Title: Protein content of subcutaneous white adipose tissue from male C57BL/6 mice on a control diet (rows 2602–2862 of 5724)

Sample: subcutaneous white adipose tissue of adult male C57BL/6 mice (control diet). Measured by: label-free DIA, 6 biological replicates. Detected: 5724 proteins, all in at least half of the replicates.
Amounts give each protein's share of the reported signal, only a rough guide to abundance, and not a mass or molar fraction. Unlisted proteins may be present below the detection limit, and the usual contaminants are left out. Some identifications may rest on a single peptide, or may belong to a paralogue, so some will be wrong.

2602. Top2b (DNA topoisomerase 2-beta) [Q64511] | 30 ppm
2603. Rer1 (Protein RER1) [Q9CQU3] | 30 ppm
2604. Aida (Axin interactor, dorsalization-associated protein) [Q8C4Q6] | 30 ppm
2605. Xpnpep3 (Xaa-Pro aminopeptidase 3) [B7ZMP1] | 30 ppm
2606. Hspa14 (Heat shock 70 kDa protein 14) [Q99M31] | 30 ppm
2607. Ctnnd1 (Catenin delta-1) [P30999] | 30 ppm
2608. Klhdc7a (Kelch domain-containing protein 7A) [A2APT9] | 30 ppm
2609. Pdcl3 (Phosducin-like protein 3) [Q8BVF2] | 30 ppm
2610. Rabif (Guanine nucleotide exchange factor MSS4) [Q91X96] | 30 ppm
2611. Wipi2 (WD repeat domain phosphoinositide-interacting protein 2) [Q80W47] | 30 ppm
2612. Rpia (Ribose-5-phosphate isomerase) [P47968] | 30 ppm
2613. Thada (tRNA (32-2'-O)-methyltransferase regulator THADA) [A8C756] | 30 ppm
2614. Pdcd4 (Programmed cell death protein 4) [Q61823] | 30 ppm
2615. Paip1 (Polyadenylate-binding protein-interacting protein 1) [Q8VE62] | 30 ppm
2616. Pros1 (Vitamin K-dependent protein S) [Q08761] | 30 ppm
2617. Fkbp10 (Peptidyl-prolyl cis-trans isomerase FKBP10) [Q61576] | 30 ppm
2618. Smoc1 (SPARC-related modular calcium-binding protein 1) [Q8BLY1] | 30 ppm
2619. Hacl1 (2-hydroxyacyl-CoA lyase 1) [Q9QXE0] | 30 ppm
2620. Slc43a1 (Large neutral amino acids transporter small subunit 3) [Q8BSM7] | 30 ppm
2621. Eif3m (Eukaryotic translation initiation factor 3 subunit M) [Q99JX4] | 30 ppm
2622. Slc25a51 (Mitochondrial nicotinamide adenine dinucleotide transporter SLC25A51) [Q5HZI9] | 30 ppm
2623. Il16 (Pro-interleukin-16) [O54824] | 30 ppm
2624. Ckap4 (Cytoskeleton-associated protein 4) [Q8BMK4] | 30 ppm
2625. Pcna (Proliferating cell nuclear antigen) [P17918] | 30 ppm
2626. Hdac3 (Histone deacetylase 3) [O88895] | 30 ppm
2627. Hnrnpll (Heterogeneous nuclear ribonucleoprotein L-like) [Q921F4] | 30 ppm
2628. Ccdc22 (Coiled-coil domain-containing protein 22) [Q9JIG7] | 30 ppm
2629. Adcy6 (Adenylate cyclase type 6) [Q01341] | 30 ppm
2630. Spryd7 (SPRY domain-containing protein 7) [Q3TFQ1] | 30 ppm
2631. Prkcd (Protein kinase C delta type) [P28867] | 30 ppm
2632. Sidt2 (SID1 transmembrane family member 2) [Q8CIF6] | 30 ppm
2633. Osbpl9 (Oxysterol-binding protein-related protein 9) [A2A8Z1] | 30 ppm
2634. Tmem254 (Transmembrane protein 254) [P0DN89] | 30 ppm
2635. Ggps1 (Geranylgeranyl pyrophosphate synthase) [Q9WTN0] | 30 ppm
2636. Cybc1 (Cytochrome b-245 chaperone 1) [Q3TYS2] | 29 ppm
2637. Mmd (Monocyte to macrophage differentiation factor) [Q9CQY7] | 29 ppm
2638. Sepsecs (O-phosphoseryl-tRNA(Sec) selenium transferase) [Q6P6M7] | 29 ppm
2639. Tbc1d4 (TBC1 domain family member 4) [Q8BYJ6] | 29 ppm
2640. Gapvd1 (GTPase-activating protein and VPS9 domain-containing protein 1) [Q6PAR5] | 29 ppm
2641. Mea1 (Male-enhanced antigen 1) [Q64327] | 29 ppm, seen in 5 of 6
2642. Ppox (Protoporphyrinogen oxidase) [P51175] | 29 ppm
2643. Fam120c (Constitutive coactivator of PPAR-gamma-like protein 2) [Q8C3F2] | 29 ppm
2644. Fdps (Farnesyl pyrophosphate synthase) [Q920E5] | 29 ppm
2645. Sardh (Sarcosine dehydrogenase, mitochondrial) [Q99LB7] | 29 ppm
2646. Ubac1 (Ubiquitin-associated domain-containing protein 1) [Q8VDI7] | 29 ppm
2647. Renbp (N-acylglucosamine 2-epimerase) [P82343] | 29 ppm
2648. Psmd4 (26S proteasome non-ATPase regulatory subunit 4) [O35226] | 29 ppm
2649. Srrm2 (Serine/arginine repetitive matrix protein 2) [Q8BTI8] | 29 ppm
2650. Appl2 (DCC-interacting protein 13-beta) [Q8K3G9] | 29 ppm
2651. Bola2 (BolA-like protein 2) [Q8BGS2] | 29 ppm
2652. Rasip1 (Ras-interacting protein 1) [Q3U0S6] | 29 ppm
2653. Mmab (Corrinoid adenosyltransferase MMAB) [Q9D273] | 29 ppm
2654. Irgm1 (Immunity-related GTPase family M protein 1) [Q60766] | 29 ppm
2655. Hsdl1 (Inactive hydroxysteroid dehydrogenase-like protein 1) [Q8BTX9] | 29 ppm
2656. Drap1 (Dr1-associated corepressor) [Q9D6N5] | 29 ppm
2657. Naalad2 (N-acetylated-alpha-linked acidic dipeptidase 2) [Q9CZR2] | 29 ppm
2658. Pgghg (Protein-glucosylgalactosylhydroxylysine glucosidase) [Q8BP56] | 29 ppm
2659. Arpin (Arpin) [Q9D0A3] | 29 ppm
2660. Sbds (Ribosome maturation protein SBDS) [P70122] | 29 ppm
2661. Fkbp15 (FK506-binding protein 15) [Q6P9Q6] | 29 ppm
2662. Akt1s1 (Proline-rich AKT1 substrate 1) [Q9D1F4] | 29 ppm
2663. Selenot (Thioredoxin reductase-like selenoprotein T) [P62342] | 29 ppm
2664. Nek7 (Serine/threonine-protein kinase Nek7) [Q9ES74] | 29 ppm
2665. Cybb (NADPH oxidase 2) [Q61093] | 29 ppm
2666. Rcn2 (Reticulocalbin-2) [Q8BP92] | 29 ppm
2667. Plbd2 (Putative phospholipase B-like 2) [Q3TCN2] | 29 ppm
2668. Crtap (Cartilage-associated protein) [Q9CYD3] | 29 ppm
2669. Ptgfrn (Prostaglandin F2 receptor negative regulator) [Q9WV91] | 29 ppm
2670. Lsm2 (U6 snRNA-associated Sm-like protein LSm2) [O35900] | 29 ppm
2671. Eif2b4 (Translation initiation factor eIF2B subunit delta) [Q61749] | 29 ppm
2672. Get4 (Golgi to ER traffic protein 4 homolog) [Q9D1H7] | 29 ppm
2673. Dnajc7 (DnaJ homolog subfamily C member 7) [Q9QYI3] | 29 ppm
2674. Cdv3 (Protein CDV3) [Q4VAA2] | 29 ppm
2675. Mob4 (MOB-like protein phocein) [Q6PEB6] | 29 ppm
2676. Dusp23 (Dual specificity protein phosphatase 23) [Q6NT99] | 29 ppm
2677. Cd2ap (CD2-associated protein) [Q9JLQ0] | 29 ppm
2678. Hcfc1 (Host cell factor 1) [Q61191] | 29 ppm
2679. Ccar2 (Cell cycle and apoptosis regulator protein 2) [Q8VDP4] | 29 ppm
2680. Svs6 (Seminal vesicle secretory protein 6) [Q64356] | 29 ppm, seen in 4 of 6
2681. Uba3 (NEDD8-activating enzyme E1 catalytic subunit) [Q8C878] | 29 ppm
2682. Acbd3 (Golgi resident protein GCP60) [Q8BMP6] | 29 ppm
2683. Mbl2 (Mannose-binding protein C) [P41317] | 29 ppm
2684. Sh3pxd2a (SH3 and PX domain-containing protein 2A) [O89032] | 29 ppm
2685. Cyp4b1 (Cytochrome P450 4B1) [Q64462] | 29 ppm
2686. Arhgap18 (Rho GTPase-activating protein 18) [Q8K0Q5] | 29 ppm
2687. Lancl1 (Glutathione S-transferase LANCL1) [O89112] | 29 ppm
2688. Rbm14 (RNA-binding protein 14) [Q8C2Q3] | 29 ppm
2689. Skic8 (Superkiller complex protein 8) [Q9ERF3] | 29 ppm
2690. Stab1 (Stabilin-1) [Q8R4Y4] | 29 ppm
2691. Tbc1d13 (TBC1 domain family member 13) [Q8R3D1] | 29 ppm
2692. Itga1 (Integrin alpha-1) [Q3V3R4] | 29 ppm
2693. Pex5 (Peroxisomal targeting signal 1 receptor) [O09012] | 29 ppm
2694. Pold1 (DNA polymerase delta catalytic subunit) [P52431] | 29 ppm
2695. Rabep2 (Rab GTPase-binding effector protein 2) [Q91WG2] | 29 ppm
2696. Stk24 (Serine/threonine-protein kinase 24) [Q99KH8] | 29 ppm
2697. Ap1s2 (AP-1 complex subunit sigma-2) [Q9DB50] | 28 ppm
2698. Psme3ip1 (PSME3-interacting protein) [Q91WE2] | 28 ppm, seen in 5 of 6
2699. Fam177a1 (Protein FAM177A1) [Q8BR63] | 28 ppm
2700. Snrpa1 (U2 small nuclear ribonucleoprotein A') [P57784] | 28 ppm
2701. Thumpd1 (THUMP domain-containing protein 1) [Q99J36] | 28 ppm
2702. Slfn5 (Schlafen family member 5) [Q8CBA2] | 28 ppm
2703. Tmem168 (Transmembrane protein 168) [Q91VX9] | 28 ppm, seen in 4 of 6
2704. Grk2 (Beta-adrenergic receptor kinase 1) [Q99MK8] | 28 ppm
2705. Hic2 (Hypermethylated in cancer 2 protein) [Q9JLZ6] | 28 ppm, seen in 5 of 6
2706. Amacr (Alpha-methylacyl-CoA racemase) [O09174] | 28 ppm
2707. Igf2r (Cation-independent mannose-6-phosphate receptor) [Q07113] | 28 ppm
2708. Hnrnpul1 (Heterogeneous nuclear ribonucleoprotein U-like protein 1) [Q8VDM6] | 28 ppm
2709. Mtrr (Methionine synthase reductase) [Q8C1A3] | 28 ppm, seen in 5 of 6
2710. Surf1 (Surfeit locus protein 1) [P09925] | 28 ppm
2711. Glipr2 (Golgi-associated plant pathogenesis-related protein 1) [Q9CYL5] | 28 ppm
2712. Reep6 (Receptor expression-enhancing protein 6) [Q9JM62] | 28 ppm
2713. Ecpas (Proteasome adapter and scaffold protein ECM29) [Q6PDI5] | 28 ppm
2714. Cadm3 (Cell adhesion molecule 3) [Q99N28] | 28 ppm
2715. Rbm8a (RNA-binding protein 8A) [Q9CWZ3] | 28 ppm
2716. Ank1 (Ankyrin-1) [Q02357] | 28 ppm
2717. Scamp3 (Secretory carrier-associated membrane protein 3) [O35609] | 28 ppm
2718. Dpm3 (Dolichol-phosphate mannosyltransferase subunit 3) [Q9D1Q4] | 28 ppm
2719. Yipf4 (Protein YIPF4) [Q8C407] | 28 ppm, seen in 5 of 6
2720. Yif1b (Protein YIF1B) [Q9CX30] | 28 ppm
2721. Ptpn9 (Tyrosine-protein phosphatase non-receptor type 9) [O35239] | 28 ppm
2722. Trip10 (Cdc42-interacting protein 4) [Q8CJ53] | 28 ppm
2723. Dock7 (Dedicator of cytokinesis protein 7) [Q8R1A4] | 28 ppm
2724. Cryzl2 (Quinone oxidoreductase-like protein 2) [Q3UNZ8] | 28 ppm
2725. Trappc12 (Trafficking protein particle complex subunit 12) [Q8K2L8] | 28 ppm
2726. Aldh18a1 (Delta-1-pyrroline-5-carboxylate synthase) [Q9Z110] | 28 ppm
2727. Psmg1 (Proteasome assembly chaperone 1) [Q9JK23] | 28 ppm
2728. Hdgfl3 (Hepatoma-derived growth factor-related protein 3) [Q9JMG7] | 28 ppm
2729. S100a8 (Protein S100-A8) [P27005] | 28 ppm
2730. Sting1 (Stimulator of interferon genes protein) [Q3TBT3] | 28 ppm
2731. Wipi1 (WD repeat domain phosphoinositide-interacting protein 1) [Q8R3E3] | 28 ppm
2732. Itih5 (Inter-alpha-trypsin inhibitor heavy chain H5) [Q8BJD1] | 28 ppm
2733. Cyria (CYFIP-related Rac1 interactor A) [Q8BHZ0] | 28 ppm
2734. Aspdh (Aspartate dehydrogenase domain-containing protein) [Q9DCQ2] | 28 ppm
2735. Mospd1 (Motile sperm domain-containing protein 1) [Q8VEL0] | 28 ppm
2736. Stxbp2 (Syntaxin-binding protein 2) [Q64324] | 28 ppm
2737. Phka1 (Phosphorylase b kinase regulatory subunit alpha, skeletal muscle isoform) [P18826] | 28 ppm, seen in 5 of 6
2738. Abcc1 (Multidrug resistance-associated protein 1) [O35379] | 28 ppm
2739. Eif3h (Eukaryotic translation initiation factor 3 subunit H) [Q91WK2] | 28 ppm
2740. Gnpnat1 (Glucosamine 6-phosphate N-acetyltransferase) [Q9JK38] | 28 ppm
2741. Tex10 (Testis-expressed protein 10) [Q3URQ0] | 28 ppm, seen in 5 of 6
2742. Ppm1h (Protein phosphatase 1H) [Q3UYC0] | 28 ppm
2743. Snrpc (U1 small nuclear ribonucleoprotein C) [Q62241] | 28 ppm
2744. Gfer (FAD-linked sulfhydryl oxidase ALR) [P56213] | 28 ppm
2745. Cops7a (COP9 signalosome complex subunit 7a) [Q9CZ04] | 28 ppm
2746. Pip4p1 (Type 1 phosphatidylinositol 4,5-bisphosphate 4-phosphatase) [Q3TWL2] | 28 ppm
2747. Tpk1 (Thiamine pyrophosphokinase 1) [Q9R0M5] | 28 ppm
2748. Rpl28 (Large ribosomal subunit protein eL28) [P41105] | 28 ppm
2749. Stoml2 (Stomatin-like protein 2, mitochondrial) [Q99JB2] | 28 ppm
2750. Sra1 (Steroid receptor RNA activator 1) [Q80VJ2] | 28 ppm
2751. Ccdc93 (Coiled-coil domain-containing protein 93) [Q7TQK5] | 28 ppm
2752. Atp6v0c (V-type proton ATPase 16 kDa proteolipid subunit c) [P63082] | 28 ppm
2753. Umps (Uridine 5'-monophosphate synthase) [P13439] | 28 ppm
2754. Smpd2 (Sphingomyelin phosphodiesterase 2) [O70572] | 28 ppm
2755. Cd93 (Complement component C1q receptor) [O89103] | 28 ppm
2756. Bad (Bcl2-associated agonist of cell death) [Q61337] | 28 ppm
2757. Snapin (SNARE-associated protein Snapin) [Q9Z266] | 28 ppm
2758. Rab34 (Ras-related protein Rab-34) [Q64008] | 28 ppm
2759. Metap2 (Methionine aminopeptidase 2) [O08663] | 28 ppm
2760. Vnn1 (Pantetheinase) [Q9Z0K8] | 28 ppm
2761. Hint3 (Adenosine 5'-monophosphoramidase HINT3) [Q9CPS6] | 28 ppm
2762. Tomm20 (Mitochondrial import receptor subunit TOM20 homolog) [Q9DCC8] | 28 ppm, seen in 4 of 6
2763. Rabl6 (Rab-like protein 6) [Q5U3K5] | 28 ppm
2764. Atp9a (Probable phospholipid-transporting ATPase IIA) [O70228] | 27 ppm
2765. Cnih4 (Protein cornichon homolog 4) [Q9CX13] | 27 ppm
2766. Fbln1 (Fibulin-1) [Q08879] | 27 ppm
2767. Sdf2 (Stromal cell-derived factor 2) [Q9DCT5] | 27 ppm
2768. Stat6 (Signal transducer and transcription activator 6) [P52633] | 27 ppm
2769. Vps45 (Vacuolar protein sorting-associated protein 45) [P97390] | 27 ppm
2770. Mical1 ([F-actin]-monooxygenase MICAL1) [Q8VDP3] | 27 ppm
2771. Cc2d1b (Coiled-coil and C2 domain-containing protein 1B) [Q8BRN9] | 27 ppm
2772. Sphk2 (Sphingosine kinase 2) [Q9JIA7] | 27 ppm
2773. Klc1 (Kinesin light chain 1) [O88447] | 27 ppm
2774. Romo1 (Reactive oxygen species modulator 1) [P60603] | 27 ppm
2775. Pde12 (2',5'-phosphodiesterase 12) [Q3TIU4] | 27 ppm
2776. Tdrp (Testis development-related protein) [Q8C5P7] | 27 ppm
2777. Pofut2 (GDP-fucose protein O-fucosyltransferase 2) [Q8VHI3] | 27 ppm
2778. Gnpda2 (Glucosamine-6-phosphate deaminase 2) [Q9CRC9] | 27 ppm
2779. Tmem19 (Transmembrane protein 19) [Q91W52] | 27 ppm
2780. Nos3 (Nitric oxide synthase 3) [P70313] | 27 ppm
2781. Septin4 (Septin-4) [P28661] | 27 ppm
2782. Bnip1 (Vesicle transport protein SEC20) [Q6QD59] | 27 ppm
2783. Syne2 (Nesprin-2) [Q6ZWQ0] | 27 ppm
2784. Ggct (Gamma-glutamylcyclotransferase) [Q9D7X8] | 27 ppm
2785. Tmem135 (Transmembrane protein 135) [Q9CYV5] | 27 ppm
2786. Wasl (Actin nucleation-promoting factor WASL) [Q91YD9] | 27 ppm
2787. Msr1 (Macrophage scavenger receptor types I and II) [P30204] | 27 ppm
2788. Mrpl39 (Large ribosomal subunit protein mL39) [Q9JKF7] | 27 ppm
2789. Rnf14 (E3 ubiquitin-protein ligase RNF14) [Q9JI90] | 27 ppm
2790. Cds2 (Phosphatidate cytidylyltransferase 2) [Q99L43] | 27 ppm
2791. Rwdd4 (RWD domain-containing protein 4) [Q9CPR1] | 27 ppm
2792. Magoh (Protein mago nashi homolog) [P61327] | 27 ppm
2793. Itsn1 (Intersectin-1) [Q9Z0R4] | 27 ppm
2794. Elp3 (Elongator complex protein 3) [Q9CZX0] | 27 ppm
2795. Hbb-y (Hemoglobin subunit epsilon-Y2) [P02104] | 27 ppm
2796. Poglut1 (Protein O-glucosyltransferase 1) [Q8BYB9] | 27 ppm
2797. Pex3 (Peroxisomal biogenesis factor 3) [Q9QXY9] | 27 ppm
2798. Pigk (GPI-anchor transamidase) [Q9CXY9] | 27 ppm
2799. Surf6 (Surfeit locus protein 6) [P70279] | 27 ppm
2800. Ipo4 (Importin-4) [Q8VI75] | 27 ppm
2801. Myh8 (Myosin-8) [P13542] | 27 ppm, seen in 4 of 6
2802. Fam114a1 (Protein Noxp20) [Q9D281] | 27 ppm
2803. Sumf2 (Inactive C-alpha-formylglycine-generating enzyme 2) [Q8BPG6] | 27 ppm
2804. Agfg1 (Arf-GAP domain and FG repeat-containing protein 1) [Q8K2K6] | 27 ppm
2805. Rpap1 (RNA polymerase II-associated protein 1) [Q80TE0] | 27 ppm
2806. Eif1b (Eukaryotic translation initiation factor 1b) [Q9CXU9] | 27 ppm
2807. Wdr81 (WD repeat-containing protein 81) [Q5ND34] | 27 ppm
2808. Lin7c (Protein lin-7 homolog C) [O88952] | 27 ppm
2809. Diaph2 (Protein diaphanous homolog 2) [O70566] | 27 ppm
2810. Lss (Lanosterol synthase) [Q8BLN5] | 27 ppm
2811. Osgep (tRNA N6-adenosine threonylcarbamoyltransferase) [Q8BWU5] | 27 ppm
2812. Vps51 (Vacuolar protein sorting-associated protein 51 homolog) [Q3UVL4] | 27 ppm
2813. Mogat1 (2-acylglycerol O-acyltransferase 1) [Q91ZV4] | 27 ppm
2814. Sec24a (Protein transport protein Sec24A) [Q3U2P1] | 27 ppm
2815. Ube4b (Ubiquitin conjugation factor E4 B) [Q9ES00] | 27 ppm
2816. Tigar (Fructose-2,6-bisphosphatase TIGAR) [Q8BZA9] | 27 ppm
2817. Ago2 (Protein argonaute-2) [Q8CJG0] | 27 ppm
2818. Flii (Protein flightless-1 homolog) [Q9JJ28] | 27 ppm
2819. Clpx (ATP-dependent clpX-like chaperone, mitochondrial) [Q9JHS4] | 27 ppm
2820. H2-Eb1 (H-2 class II histocompatibility antigen, I-A beta chain) [P18468] | 27 ppm
2821. Pfdn6 (Prefoldin subunit 6) [Q03958] | 27 ppm
2822. Fgf1 (Fibroblast growth factor 1) [P61148] | 27 ppm
2823. Cnot1 (CCR4-NOT transcription complex subunit 1) [Q6ZQ08] | 27 ppm
2824. Ctnna1 (Catenin alpha-1) [P26231] | 26 ppm
2825. Exoc4 (Exocyst complex component 4) [O35382] | 26 ppm
2826. Zfyve16 (Zinc finger FYVE domain-containing protein 16) [Q80U44] | 26 ppm
2827. Thbs1 (Thrombospondin-1) [P35441] | 26 ppm
2828. Acvr1c (Activin receptor type-1C) [Q8K348] | 26 ppm
2829. Cpne2 (Copine-2) [P59108] | 26 ppm
2830. Anp32e (Acidic leucine-rich nuclear phosphoprotein 32 family member E) [P97822] | 26 ppm
2831. Zmpste24 (CAAX prenyl protease 1 homolog) [Q80W54] | 26 ppm
2832. Sptb (Spectrin beta chain, erythrocytic) [P15508] | 26 ppm
2833. Atp6v1c1 (V-type proton ATPase subunit C 1) [Q9Z1G3] | 26 ppm
2834. Dap3 (Small ribosomal subunit protein mS29) [Q9ER88] | 26 ppm
2835. Snx13 (Sorting nexin-13) [Q6PHS6] | 26 ppm, seen in 5 of 6
2836. Ano10 (Anoctamin-10) [Q8BH79] | 26 ppm
2837. Pir (Pirin) [Q9D711] | 26 ppm
2838. Dkc1 (H/ACA ribonucleoprotein complex subunit DKC1) [Q9ESX5] | 26 ppm
2839. Rpl29 (Large ribosomal subunit protein eL29) [P47915] | 26 ppm, seen in 3 of 6
2840. Epb41l1 (Band 4.1-like protein 1) [Q9Z2H5] | 26 ppm
2841. Cyp27a1 (Sterol 26-hydroxylase, mitochondrial) [Q9DBG1] | 26 ppm
2842. Alg2 (Alpha-1,3/1,6-mannosyltransferase ALG2) [Q9DBE8] | 26 ppm
2843. Ist1 (IST1 homolog) [Q9CX00] | 26 ppm
2844. Strip1 (Striatin-interacting protein 1) [Q8C079] | 26 ppm
2845. Npc1 (NPC intracellular cholesterol transporter 1) [O35604] | 26 ppm
2846. Exosc7 (Exosome complex exonuclease RRP42) [Q9D0M0] | 26 ppm
2847. Smc1a (Structural maintenance of chromosomes protein 1A) [Q9CU62] | 26 ppm
2848. Mapre2 (Microtubule-associated protein RP/EB family member 2) [Q8R001] | 26 ppm
2849. Ptpn23 (Tyrosine-protein phosphatase non-receptor type 23) [Q6PB44] | 26 ppm
2850. Acy1 (Aminoacylase-1) [Q99JW2] | 26 ppm
2851. Ciao1 (Probable cytosolic iron-sulfur protein assembly protein CIAO1) [Q99KN2] | 26 ppm
2852. Nfkbib (NF-kappa-B inhibitor beta) [Q60778] | 26 ppm
2853. Mrpl19 (Large ribosomal subunit protein bL19m) [Q9D338] | 26 ppm
2854. Trappc9 (Trafficking protein particle complex subunit 9) [Q3U0M1] | 26 ppm
2855. Qsox2 (Sulfhydryl oxidase 2) [Q3TMX7] | 26 ppm
2856. Mrps23 (Small ribosomal subunit protein mS23) [Q8VE22] | 26 ppm
2857. Dnajb1 (DnaJ homolog subfamily B member 1) [Q9QYJ3] | 26 ppm
2858. Pctp (Phosphatidylcholine transfer protein) [P53808] | 26 ppm
2859. Prnp (Major prion protein) [P04925] | 26 ppm
2860. Mrpl17 (Large ribosomal subunit protein bL17m) [Q9D8P4] | 26 ppm
2861. Bdh2 (Dehydrogenase/reductase SDR family member 6) [Q8JZV9] | 26 ppm
2862. P4ha2 (Prolyl 4-hydroxylase subunit alpha-2) [Q60716] | 26 ppm